## TG 16:0_36:3

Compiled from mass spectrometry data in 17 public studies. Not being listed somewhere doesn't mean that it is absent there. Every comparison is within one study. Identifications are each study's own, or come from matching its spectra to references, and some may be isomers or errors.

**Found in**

  blood plasma (Homo sapiens)	4 studies
  liver (Mus musculus)	2 studies
  blood serum (Bos taurus)	1 study
  blood serum (Homo sapiens)	1 study
  umbilical cord blood plasma (Homo sapiens)	1 study
  MCF-7 cells (Homo sapiens)	1 study
  T-47D cells (Homo sapiens)	1 study
  feces (Homo sapiens)	1 study
  A549 cells (Homo sapiens)	1 study
  T3M4 cells (Homo sapiens)	1 study
  bone marrow-derived macrophages (Mus musculus)	1 study
  liver tumor (Mus musculus)	1 study
  blood plasma (Mus musculus)	1 study
  liver (Rattus norvegicus)	1 study

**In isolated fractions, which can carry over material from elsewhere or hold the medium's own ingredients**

  SH-SY5Y cells, endolysosomes (Homo sapiens)	1 study

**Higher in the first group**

  plasma of mice bearing A375 human melanoma xenografts | long-chain triglyceride ketogenic diet vs control diet | 1.9x (n=11)
  plasma of mice bearing WM3000 human melanoma xenografts | long-chain triglyceride ketogenic diet vs control diet | 2.2x (n=12)
  plasma of mice bearing WM3000 human melanoma xenografts | LCT-MCT ketogenic diet vs control diet | 1.7x (n=12)
  bone marrow-derived macrophages from male C57BL/6J mice | acetylated LDL preload vs untreated | 61x (n=4)
  bone marrow-derived macrophages from male C57BL/6J mice | TLR2 ligand (48 h) vs untreated | 1.6x (n=4)
  bone marrow-derived macrophages from male C57BL/6J mice | TLR3 ligand (48 h) vs untreated | 24x (n=4)
  bone marrow-derived macrophages from male C57BL/6J mice | TLR4 ligand (48 h) vs untreated | 53x (n=4); this study has 7 more such comparisons
  bone marrow-derived macrophages differentiated in culture from C57BL/6J mice | TLR3 ligand (24 h) vs untreated | 2.9x (n=4)
  bone marrow-derived macrophages differentiated in culture from C57BL/6J mice | TLR4 ligand (24 h) vs untreated | 2.4x (n=4)
  bone marrow-derived macrophages differentiated in culture from C57BL/6J mice | TLR9 ligand (24 h) vs untreated | 1.6x (n=4)
  bone marrow-derived macrophages differentiated in culture from C57BL/6J mice | TLR2 ligand (48 h) vs untreated | 2.3x (n=4); this study has 4 more such comparisons
  bone marrow-derived macrophages from C57BL/6J mice | TLR2 ligand (48 h) vs untreated, wild type | 2.7x (n=4)
  bone marrow-derived macrophages from C57BL/6J mice | TLR3 ligand (48 h) vs untreated, wild type | 12x (n=3)
  bone marrow-derived macrophages from C57BL/6J mice | TLR4 ligand (48 h) vs untreated, wild type | 16x (n=4)
  bone marrow-derived macrophages from C57BL/6J mice | TLR2 ligand (48 h) vs untreated, TRIF knockout | 2.5x (n=4); this study has 2 more such comparisons
  bone marrow-derived macrophages from C57BL/6J mice | TLR2 ligand (48 h) vs untreated | 2.5x (n=4)
  bone marrow-derived macrophages from C57BL/6J mice | TLR3 ligand (48 h) vs untreated | 30x (n=4)
  bone marrow-derived macrophages from C57BL/6J mice | TLR4 ligand (48 h) vs untreated | 19x (n=4)
  bone marrow-derived macrophages from C57BL/6J mice | TLR7 ligand (48 h) vs untreated | 9.9x (n=4); this study has 2 more such comparisons
  bone marrow-derived macrophages from C57BL/6J mice, wild-type | interferon-beta vs untreated | 1.7x (n=4)
  bone marrow-derived macrophages from C57BL/6J mice, wild-type | interferon-gamma vs untreated | 2.2x (n=4)
  bone marrow-derived macrophages from C57BL/6J mice, wild-type | TLR3 ligand vs untreated | 8.9x (n=4)
  bone marrow-derived macrophages from C57BL/6J mice, wild-type | TLR4 ligand vs untreated | 4.7x (n=4); this study has 4 more such comparisons
  liver of adult male C57BL/6N mice | high fat diet vs control diet, both PBS injected | 6.1x (n=4)
  human MCF-7 breast cancer cells | giredestrant (7 days) vs DMSO | 3x (n=4)
  human MCF-7 breast cancer cells | giredestrant (14 days) vs DMSO | 1.8x (n=4)
  human MCF-7 breast cancer cells | giredestrant (1 nM, 7 days) vs DMSO | 2.7x (n=4)
  human MCF-7 breast cancer cells | palbociclib (200 nM, 7 days) vs DMSO | 2.3x (n=4)
  human MCF-7 breast cancer cells | giredestrant plus palbociclib (7 days) vs DMSO | 6.5x (n=4)